== Lipids of the aged wild-type mouse heart (positive-ion reversed-phase LC-MS) ==

Heart apices were collected from aged (21 to 23-month-old) male wild-type mice after a short fast and snap-frozen, and their lipids were extracted and profiled by reversed-phase liquid chromatography–mass spectrometry in positive-ion mode. These animals are the controls for mice lacking mitoregulin, a small inner mitochondrial membrane protein that binds cardiolipin and supports lipid metabolism. Positive-ion mode favours neutral and choline-containing lipids such as triglycerides, phosphatidylcholines, sphingomyelins and acylcarnitines.

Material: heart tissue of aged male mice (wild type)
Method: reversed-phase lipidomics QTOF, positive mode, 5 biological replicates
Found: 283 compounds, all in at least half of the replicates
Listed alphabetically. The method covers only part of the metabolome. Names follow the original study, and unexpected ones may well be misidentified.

CAR 12:0; CAR 14:0; CAR 14:1; CAR 16:0; CAR 16:1; CAR 16:2; CAR 17:0; CAR 18:0; CAR 18:1; CAR 18:2; CAR 18:3; CAR 20:1; CAR 20:2; CAR 20:3; CAR 20:4; CE 20:4; CE 22:6; Cer 18:1;O2/20:0; Cer 18:1;O2/22:0; Cer 18:1;O2/24:0; CL 72:8; CL 76:12; DG 16:0_18:1.
DG 16:0_22:6; DG 18:0_20:4; DG 18:1_18:2; LPC 16:0; LPC 17:0; LPC 18:0; LPC 18:1; LPC 18:2; LPC 18:3; LPC 19:0; LPC 20:0; LPC 20:3; LPC 20:4; LPC 20:5; LPC 22:6; PC 14:0_16:0; PC 14:0_18:2; PC 14:0_20:4; PC 14:0_22:6; PC 15:0_16:0; PC 15:0_18:2; PC 15:0_22:6; PC 16:0_16:0.
PC 16:0_16:1; PC 16:0_17:0; PC 16:0_18:0; PC 16:0_18:1; PC 16:0_18:2; PC 16:0_19:0; PC 16:0_20:4; PC 16:0_20:5; PC 16:0_22:5; PC 16:0_22:6; PC 16:1_18:2; PC 16:1_20:4; PC 16:1_22:6; PC 17:0_18:2; PC 17:0_20:4; PC 17:0_22:5; PC 17:0_22:6; PC 17:1_22:6; PC 17:2_22:6; PC 18:0_18:0; PC 18:0_18:1; PC 18:0_18:2; PC 18:0_20:1.
PC 18:0_20:3; PC 18:0_20:4; PC 18:0_22:4; PC 18:0_22:5; PC 18:0_22:6; PC 18:1_18:2; PC 18:1_22:1; PC 18:1_22:5; PC 18:1_22:6; PC 18:2_18:2; PC 18:2_18:3; PC 18:2_20:4; PC 18:2_20:5; PC 18:2_22:5; PC 18:2_22:6; PC 18:3_22:6; PC 19:0_18:2; PC 19:0_20:4; PC 19:0_22:5; PC 19:0_22:6; PC 19:1_22:6; PC 20:0_20:4; PC 20:0_22:6.
PC 20:1_22:5; PC 20:1_22:6; PC 20:2_22:5; PC 20:2_22:6; PC 20:3_22:6; PC 20:4_22:6; PC 20:5_22:6; PC 22:1_18:2; PC 22:5_22:5; PC 22:5_22:6; PC 22:6_22:6; PC 24:0_18:2; PC 33:1; PC 35:1; PC 35:3; PC 37:1; PC 38:2; PC 38:3; PC 38:6; PC 38:7; PC 39:4; PC 39:5; PC 41:5.
PC 42:5; PC 42:6; PC 42:8; PC O-30:0; PC O-32:0; PC O-32:1; PC O-34:0; PC O-34:1; PC O-34:2; PC O-34:3; PC O-34:4; PC O-36:0; PC O-36:2; PC O-36:3; PC O-36:4; PC O-36:6; PC O-37:6; PC O-37:7; PC O-38:2; PC O-38:4; PC O-38:5; PC O-38:6; PC O-38:8.
PC O-39:7; PC O-40:6; PC O-40:7; PC O-40:8; PC O-40:9; PC O-42:6; PE 16:0_18:2; PE 16:0_20:4; PE 16:0_22:6; PE 16:1_22:6; PE 17:0_22:6; PE 18:0_18:1; PE 18:0_20:4; PE 18:0_22:5; PE 18:0_22:6; PE 18:2_20:4; PE 18:2_22:6; PE 19:0_22:6; PE 20:5_22:6; PE 40:5; PE 40:7; PE 40:9; PE 42:10.
PE 42:8; SM 18:1;O2/18:0; SM 34:0;O2; SM 34:1;O2; SM 34:2;O2; SM 35:1;O2; SM 36:0;O2; SM 36:2;O2; SM 37:1;O2; SM 38:1;O2; SM 38:2;O2; SM 39:1;O2; SM 39:2;O2; SM 40:0;O2; SM 40:1;O2; SM 40:2;O2; SM 41:1;O2; SM 41:2;O2; SM 42:1;O2; SM 42:2;O2; SM 42:3;O2; SM 43:1;O2; TG 14:0_16:0_18:1.
TG 14:0_16:0_18:2; TG 14:0_16:0_22:6; TG 14:0_16:1_18:2; TG 14:0_18:2_18:2; TG 14:0_18:2_22:6; TG 15:0_18:2_18:2; TG 16:0_16:0_18:1; TG 16:0_16:0_22:6; TG 16:0_16:1_18:1; TG 16:0_16:1_18:2; TG 16:0_16:1_22:6; TG 16:0_17:0_18:1; TG 16:0_17:1_18:1; TG 16:0_18:0_22:6; TG 16:0_18:1_18:1; TG 16:0_18:1_18:2; TG 16:0_18:1_20:4; TG 16:0_18:1_22:5; TG 16:0_18:1_22:6; TG 16:0_18:2_20:4; TG 16:0_18:2_22:5; TG 16:0_18:2_22:6; TG 16:0_20:4_22:6.
TG 16:0_20:5_22:6; TG 16:0_22:6_22:6; TG 16:1_18:1_18:2; TG 16:1_18:2_18:2; TG 16:1_18:2_22:6; TG 16:1_22:6_22:6; TG 16:2_18:2_22:6; TG 17:0_18:1_18:1; TG 17:0_18:1_18:2; TG 17:1_18:1_18:2; TG 17:1_18:2_18:2; TG 18:0_18:1_18:1; TG 18:0_18:1_22:0; TG 18:0_18:1_22:5; TG 18:0_18:1_22:6; TG 18:0_22:5_22:6; TG 18:0_22:6_22:6; TG 18:1_18:1_18:1; TG 18:1_18:1_18:2; TG 18:1_18:1_19:0; TG 18:1_18:1_19:1; TG 18:1_18:1_20:1; TG 18:1_18:1_20:3.
TG 18:1_18:1_21:0; TG 18:1_18:1_22:5; TG 18:1_18:1_22:6; TG 18:1_18:2_18:2; TG 18:1_18:2_19:1; TG 18:1_18:2_20:1; TG 18:1_18:2_21:0; TG 18:1_18:2_21:1; TG 18:1_18:2_22:1; TG 18:1_18:2_22:5; TG 18:1_18:2_22:6; TG 18:1_20:1_22:0; TG 18:1_20:1_22:1; TG 18:1_20:1_22:5; TG 18:1_20:1_22:6; TG 18:1_20:4_22:6; TG 18:1_22:1_22:6; TG 18:1_22:4_22:6; TG 18:1_22:5_22:6; TG 18:1_22:6_22:6; TG 18:2_18:2_18:2; TG 18:2_18:2_18:3; TG 18:2_18:2_19:1.
TG 18:2_18:2_22:5; TG 18:2_18:2_22:6; TG 18:2_18:3_22:5; TG 18:2_18:3_22:6; TG 18:2_20:1_22:5; TG 18:2_20:4_22:6; TG 18:2_20:5_22:6; TG 18:2_22:5_22:6; TG 18:2_22:6_22:6; TG 20:1_22:0_22:6; TG 22:5_22:6_22:6; TG 51:3; TG 52:6; TG 55:7; TG 56:2; TG 56:5; TG 57:7; TG 57:8; TG 58:2; TG 58:3; TG 58:5; TG 58:6; TG 59:2.
TG 60:10; TG 60:11; TG 60:7; TG 60:9; TG 62:7; TG 62:9; TG 64:8.

The list spans medium- and long-chain acylcarnitines, which carry fatty acids into mitochondria for oxidation, along with many phospholipids and triglycerides bearing docosahexaenoic acid (22:6), a fatty acid typical of cardiac membranes. The cardiolipin CL 72:8, consistent with the tetralinoleoyl form characteristic of heart mitochondria, is detected. Some triglycerides may come from blood or epicardial fat rather than cardiomyocytes.